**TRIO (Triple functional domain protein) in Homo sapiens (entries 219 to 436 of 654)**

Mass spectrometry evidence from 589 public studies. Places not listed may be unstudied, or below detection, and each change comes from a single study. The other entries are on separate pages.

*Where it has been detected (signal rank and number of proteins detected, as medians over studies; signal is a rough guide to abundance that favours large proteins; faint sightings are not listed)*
* PC-3 and PC-3M cells  rank 1700 of 2600 (1 study)
* HLE-B3 cells  rank 2300 of 4600 (1 study)
* SCC13 cells  rank 2200 of 4400 (1 study)
* H1792 cells  rank 1800 of 2900 (1 study)
* SK-N-SH cells (Homo sapiens with West Nile virus)  rank 1900 of 3200 (1 study)
* Huh7 cells  rank 3400 of 9800 (3 studies, 3300 to 6700)
* SU.86.86 cells  rank 3000 of 7900 (1 study)
* ovarian tumor  rank 3000 of 7700 (2 studies, 2200 to 3800)
* brown adipocytes  rank 1900 of 3100 (1 study)
* JSQ-3 cells  rank 2000 of 3300 (1 study)
* SK-N-SH cells  rank 2000 of 3300 (1 study)
* fibroblasts (Homo sapiens with Human betaherpesvirus 5)  rank 2800 of 6900 (1 study)
* SK-N-SH cells (Homo sapiens with Japanese encephalitis virus)  rank 1900 of 3200 (1 study)
* synovial fibroblasts  rank 2700 of 6000 (1 study)
* jejunal mucosa  rank 2800 of 6400 (1 study)
* KCNR cells  rank 3200 of 8700 (1 study)
* iPSC-derived endothelial cells  rank 2800 of 6700 (1 study)
* organotypic epidermis  rank 2800 of 6700 (1 study)
* SQ20B cells  rank 2000 of 3200 (1 study)
* Mast97 cells  rank 3200 of 8700 (1 study)
* A549 cells (Homo sapiens with Influenza A virus)  rank 2900 of 7100 (4 studies, 1800 to 3800)
* T47D cells  rank 2600 of 5600 (3 studies, 2500 to 3200)
* MCF7 cells  rank 2900 of 7000 (12 studies, middle half 1900 to 4900)
* A549 cells  rank 2900 of 6900 (19 studies, middle half 2500 to 4000)
* neuroblastoma cells  rank 2200 of 3800 (1 study)
* PC-3 cells  rank 2600 of 5200 (5 studies, 1500 to 4100)
* NCI-H660 cells  rank 3500 of 9500 (1 study)
* substantia nigra  rank 2500 of 5000 (2 studies, 2100 to 2900)
* NCI-H1975 cells  rank 3200 of 7900 (1 study)
* IMR-32 cells  rank 2000 of 3200 (1 study)
* SK-MEL-239 cells  rank 2500 of 4700 (1 study)
* A549-ACE2 cells (Homo sapiens with Severe acute respiratory syndrome-related coronavirus)  rank 2700 of 5700 (1 study)
* frontal cortex  rank 2200 of 3700 (3 studies, 1100 to 3800)
* HEK293 cells  rank 3200 of 7700 (18 studies, middle half 2300 to 4300)
* MM.1S cells  rank 3300 of 8300 (1 study)
* iPSC-derived dopaminergic neurons  rank 3400 of 8800 (1 study)
* brain microvascular endothelial cells  rank 2700 of 5300 (3 studies, 2500 to 2800)
* parietal cortex  rank 2200 of 3700 (1 study)
* SK-N-SH cells (Homo sapiens with Severe acute respiratory syndrome coronavirus 2)  rank 2500 of 4600 (1 study)
* keratinocytes  rank 2300 of 4000 (3 studies, 2000 to 3300)
* gingival fibroblasts (Homo sapiens with Human alphaherpesvirus 1)  rank 2700 of 5200 (1 study)
* coronary artery endothelial cells  rank 2200 of 3400 (2 studies, 990 to 3300)
* skin-derived mast cells  rank 2400 of 4100 (1 study)
* KGN cells  rank 2400 of 4100 (3 studies, 1900 to 3400)
* NCI-H929 cells  rank 3500 of 8500 (1 study)
* SK-BR-3 cells  rank 2800 of 5600 (1 study)
* lung  rank 3500 of 8800 (3 studies, 1800 to 3600)
* pericytes  rank 3000 of 6500 (1 study)
* HCT116 cells  rank 3200 of 7100 (12 studies, middle half 2700 to 4300)
* HMC3 cells  rank 3400 of 8100 (2 studies, 2000 to 4800)
* HFF-1 cells (Homo sapiens with Monkeypox virus)  rank 2100 of 3000 (1 study)
* dentate gyrus  rank 2700 of 4900 (1 study)
* HaCaT cells  rank 3500 of 8400 (3 studies, 3200 to 5300)
* iPSC-derived astrocytes  rank 3100 of 6800 (4 studies, 2700 to 4100)
* cultured adipocytes  rank 3000 of 6000 (1 study)
* SW480 cells  rank 3500 of 8500 (2 studies, 2900 to 4200)
* urothelial tumor cells  rank 2300 of 3700 (1 study)
* BT-474 cells  rank 3000 of 5800 (4 studies, 1700 to 4400)
* VCaP cells  rank 3300 of 7100 (1 study)
* occipital cortex  rank 2400 of 3800 (1 study)
* SKOV3-IP1 cells  rank 3100 of 6300 (1 study)
* CD34+ hematopoietic stem/progenitor cells  rank 3300 of 7000 (1 study)
* SK-N-BE(2) cells  rank 3200 of 6600 (2 studies, 1900 to 4500)
* blood platelets  rank 2500 of 4100 (1 study)
* pericytes (Homo sapiens with Human immunodeficiency virus 1 with Severe acute respiratory syndrome coronavirus 2)  rank 3200 of 6500 (1 study)
* pericytes (Homo sapiens with Severe acute respiratory syndrome coronavirus 2)  rank 3200 of 6500 (1 study)
* macrophages  rank 2500 of 3900 (1 study)
* kidney organoids  rank 2600 of 4200 (1 study)
* skeletal muscle  rank 2800 of 4900 (2 studies, 2300 to 3300)
* mammary epithelial and breast cancer cell lines  rank 2600 of 4300 (1 study)
* BT40 cells  rank 2800 of 4600 (1 study)
* Flp-In 293 cells  rank 3600 of 7700 (1 study)
* brain organoids (Homo sapiens with Oropouche virus)  rank 3000 of 5200 (1 study)
* urothelial tumoroids  rank 2500 of 3800 (1 study)
* cardiac organoids  rank 3300 of 6600 (1 study)
* interventricular septum  rank 3100 of 5400 (1 study)
* OPM-2 cells  rank 3800 of 8100 (1 study)
* MFM223 and MDA-MB-231 cells  rank 3500 of 6900 (1 study)
* iPSC-derived macrophages  rank 3600 of 7200 (2 studies, 3200 to 4000)
* PEO1 cells  rank 3300 of 6300 (1 study)
* breast tumor  rank 3500 of 6700 (1 study)
* neurons  rank 3200 of 5800 (1 study)
* A549 cells (Homo sapiens with Severe acute respiratory syndrome coronavirus 2)  rank 2800 of 4500 (1 study)
* KYSE-270 cells  rank 3900 of 8300 (1 study)
* pancreatic neuroendocrine neoplasm  rank 3600 of 7000 (1 study)
* blood outgrowth endothelial cells  rank 3900 of 8300 (1 study)
* heart left ventricle  rank 3200 of 5500 (3 studies, 560 to 4600)
* MCF7 and T47D cells  rank 3700 of 7400 (1 study)
* DAOY cells  rank 3300 of 5900 (2 studies, 2900 to 3800)
* LPS141 cells  rank 3600 of 6600 (1 study)
* SW1463 cells  rank 4100 of 8600 (1 study)
* QBI-293 cells  rank 3600 of 7000 (1 study)
* EGI-1 cells  rank 3300 of 5800 (1 study)
* OE33 cells  rank 3200 of 5500 (1 study)
* AC16 cells (Homo sapiens with Severe acute respiratory syndrome coronavirus 2)  rank 2900 of 4400 (1 study)
* OV81.2 cells  rank 3700 of 7200 (1 study)
* BE(2)-C cells  rank 3800 of 7400 (1 study)
* HaCaT cells (Homo sapiens with Human alphaherpesvirus 1)  rank 3400 of 5800 (1 study)
* T2 cells  rank 3100 of 4700 (1 study)
* OV231 cells  rank 3800 of 7200 (1 study)
* aortic smooth muscle cells  rank 3300 of 5300 (1 study)
* MelJuSo cells  rank 3700 of 6700 (1 study)
* BLM cells  rank 4000 of 7700 (1 study)
* differentiated neural progenitor cells  rank 3500 of 5900 (1 study)
* tumor  rank 3600 of 6200 (1 study)
* Kasumi-1 cells  rank 3200 of 5000 (2 studies, 2800 to 3600)
* HMy2.C1R cells  rank 4000 of 7700 (1 study)
* A549 cells (Homo sapiens with Human adenovirus C serotype 5)  rank 3400 of 5600 (1 study)
* RKO cells  rank 3800 of 7100 (4 studies, 2700 to 4200)
* A673 cells  rank 3600 of 6300 (1 study)
* NCI-H292 cells  rank 3500 of 6000 (1 study)
* MCF10A cells  rank 3900 of 7300 (4 studies, 2100 to 5100)
* Capan-2 cells  rank 3200 of 4900 (1 study)
* prostate cancer cells  rank 4200 of 8400 (2 studies, 1900 to 6500)
* KG-1 cells  rank 3600 of 6000 (1 study)
* ovarian clear cell carcinoma cells  rank 3600 of 6100 (1 study)
* NCI-H2030 cells  rank 3700 of 6500 (2 studies, 2900 to 4600)
* double-positive cells  rank 3500 of 5800 (1 study)
* gastric cancer cell lines  rank 4000 of 7500 (1 study)
* ME-1 cells  rank 3600 of 5800 (1 study)
* cardiac endothelial cells  rank 4300 of 8400 (1 study)
* OVCAR-3 cells  rank 4400 of 8700 (2 studies)
* colorectal tumor  rank 4700 of 10000 (1 study)
* HPAF-II cells  rank 3300 of 4900 (1 study)
* head and neck squamous cell carcinoma tumor  rank 4600 of 9200 (1 study)
* DKFZ-BT40 cells  rank 3600 of 5600 (1 study)
* SK-OV-3 cells  rank 3300 of 4800 (1 study)
* lung endothelial cells  rank 4400 of 8500 (1 study)
* HT-29 cells  rank 4400 of 8300 (4 studies, 3500 to 5600)
* liver  rank 3800 of 6100 (3 studies, 2500 to 4900)
* liver spheroids  rank 3800 of 5900 (1 study)
* kidney endothelial cells  rank 4500 of 8500 (1 study)
* induced pluripotent stem cells  rank 4400 of 8000 (7 studies, 1500 to 5200)
* brain endothelial cells  rank 4600 of 8500 (1 study)
* aortic endothelial cells  rank 4600 of 8600 (1 study)
* SEM cells  rank 4500 of 8100 (1 study)
* liver endothelial cells  rank 4600 of 8400 (1 study)
* telencephalic organoids  rank 3800 of 5900 (1 study)
* LNCaP cells  rank 4400 of 7600 (2 studies, 3000 to 5700)
* intestinal epithelial cell monolayers  rank 3700 of 5500 (1 study)
* colon goblet cells  rank 4100 of 6800 (1 study)
* granulosa cells  rank 3800 of 5700 (1 study)
* LGG275 astrocytoma cells  rank 3700 of 5300 (1 study)
* IMR-90 cells  rank 4400 of 7500 (1 study)
* articular chondrocytes  rank 4300 of 7200 (1 study)
* EA.hy926 cells  rank 4500 of 7900 (2 studies, 3700 to 5300)
* iPSC-derived cardiomyocytes  rank 4100 of 6500 (3 studies, 3700 to 6800)
* metastatic pancreatic ductal adenocarcinoma tumor  rank 4200 of 7000 (1 study)
* A549-hACE2 cells (Homo sapiens with Severe acute respiratory syndrome coronavirus 2)  rank 4200 of 6700 (1 study)
* DKFZ-BT66 cells  rank 3900 of 5700 (1 study)
* melanoma  rank 4400 of 7300 (1 study)
* HAP1 cells  rank 4600 of 8000 (4 studies, 2800 to 5900)
* iPSC-derived cardiac cells  rank 4200 of 6800 (1 study)
* A549-hACE2 cells  rank 4200 of 6700 (1 study)
* colon organoids  rank 4400 of 7500 (1 study)
* Flp-In T-REx 293 cells  rank 4700 of 8300 (1 study)
* HEK293T cells  rank 4400 of 7200 (16 studies, middle half 3700 to 5000)
* T-ALL cells  rank 4500 of 7500 (1 study)
* SW620 cells  rank 4300 of 6800 (3 studies, 2800 to 4500)
* neural progenitor cells  rank 4500 of 7300 (3 studies, 1100 to 5200)
* adrenal gland  rank 4400 of 6900 (2 studies, 3600 to 5200)
* pancreas  rank 4200 of 6400 (1 study)
* retinal pigment epithelium  rank 4500 of 7100 (1 study)
* A2780 cells  rank 4700 of 7600 (2 studies, 4500 to 4800)
* Merkel cell carcinoma xenograft tumor (Homo sapiens with Mus musculus)  rank 5600 of 11000 (1 study)
* A431 cells  rank 4900 of 8000 (2 studies, 4200 to 5600)
* transplanted colon organoids  rank 4500 of 6700 (1 study)
* HepG2 cells  rank 4900 of 8000 (6 studies, 1100 to 5800)
* LS1034 cells  rank 4900 of 7900 (1 study)
* MD55A3 cells  rank 4900 of 7700 (1 study)
* THP-1 macrophages (Homo sapiens with Vaccinia virus)  rank 4800 of 7200 (1 study)
* T-REx-293 cells  rank 5300 of 8900 (1 study)
* DLD-1 cells  rank 5500 of 9300 (2 studies, 5100 to 5900)
* HEK293 Flp-In cells  rank 5300 of 8400 (1 study)
* Ewing sarcoma cells  rank 4900 of 7300 (1 study)
* 293T cells  rank 5000 of 7600 (1 study)
* 293T cells (Homo sapiens with Severe acute respiratory syndrome coronavirus 2)  rank 5100 of 7600 (1 study)
* EBC-1 cells  rank 4900 of 7100 (1 study)
* lymphoma cell lines  rank 5800 of 9100 (1 study)
* NALM-6 cells  rank 5500 of 8100 (1 study)

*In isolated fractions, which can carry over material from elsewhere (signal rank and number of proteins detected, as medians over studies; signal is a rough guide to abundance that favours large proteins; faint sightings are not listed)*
* fibroblasts, cytosol  rank 170 of 6100 (1 study)
* fibroblasts, cytosol (Homo sapiens with Murine respirovirus)  rank 170 of 5900 (1 study)
* fetal cortex cerebroids, insoluble extracellular matrix fraction  rank 120 of 2500 (1 study)
* fibroblasts, organelles (Homo sapiens with Murine respirovirus)  rank 210 of 6700 (1 study)
* fibroblasts, organelles  rank 220 of 6700 (1 study)
* angular gyrus, sarkosyl-insoluble fraction  rank 460 of 7500 (1 study)
* cerebral cortex, synaptoneurosomes  rank 460 of 5400 (1 study)
* brain, sarkosyl-insoluble fraction  rank 320 of 2500 (1 study)
* iPSC-derived cortical neurons, insoluble fraction  rank 420 of 3200 (1 study)
* fetal cortex cerebroids, soluble ECM fraction  rank 410 of 2800 (1 study)
* fibroblasts, nucleus  rank 660 of 6600 (1 study)
* fibroblasts, nucleus (Homo sapiens with Murine respirovirus)  rank 660 of 6600 (1 study)
* IMR-90 cells, lysosomes  rank 340 of 1300 (1 study)
* cerebral cortex, sarkosyl-insoluble fraction  rank 420 of 1800 (1 study)
* cerebral cortex, insoluble fraction  rank 340 of 1200 (1 study)
* LAPC-4 cells, extracellular vesicles  rank 880 of 5600 (1 study)
* SH-SY5Y cells, mitochondria  rank 660 of 3000 (1 study)
* glioblastoma cells, mitochondria-associated membranes  rank 1400 of 7500 (1 study)
* cerebral cortex, microvessels  rank 1400 of 6100 (1 study)
* HEK293 cells, mitochondria  rank 1900 of 7000 (2 studies, 1800 to 2000)
* foreskin fibroblasts, cytoplasm  rank 1700 of 5900 (1 study)

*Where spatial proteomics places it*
* cytosol  NCI-H1975 cells, NCI-H727 cells
* cytoplasm  MRC-5 cells, liver
* cytosol, including cytoskeleton  MCF7 cells, NCI-H322 cells

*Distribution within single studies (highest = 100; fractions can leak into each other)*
* pleura cancer cell lines 100, thyroid cancer cells 48, kidney cancer cell lines 43, biliary tract cancer cell lines 34, down to prostate cancer cell lines 12
* BT-20 cells 100, MDA-MB-157 cells 93, HCC1143 cells 69, HCC38 cells 68, down to T47D cells 31
* MDA-MB-231 cells 100, BT-549 cells 75, MDA-MB-468 cells 66, SUM185PE cells 51, down to HCC2157 cells 42
* foreskin fibroblasts 100, embryoid bodies 25, induced pluripotent stem cells 24
* foreskin fibroblasts 100, embryoid bodies 60, embryonic stem cells 49
* foreskin fibroblasts 100, embryoid bodies 57, embryonic stem cells 42
* KOPN-8 cells 100, 697 cells 99, COG-LL-402h cells 98, COG-LL-355h cells 95, down to COG-LL-394h cells 12
* COR-L24 cells 100, TT cells 79, SU.86.86 cells 55, KYSE-270 cells 30
* HUVEC 100, iPSC-derived endothelial cells 78, induced pluripotent stem cells 15
* fractions of trophectoderm stem cells: extracellular vesicles 100, nanovesicles 16, whole 15
* SK-N-AS cells 100, CAL-33 cells 10, HEK293T cells 9, Jurkat cells 7
* RPE1 cells 100, U2OS cells 84, HCT116 cells 33, HEK293T cells 22
* SNU-387 cells 100, PH5CH hepatocytes 100, HLF cells 71, SNU-182 cells 59, down to PLC/PRF/5 cells 8
* SK-MEL-147 cells 100, NCI-H1975 cells 82, LPS141 cells 61, BLM cells 49, down to Jurkat cells 14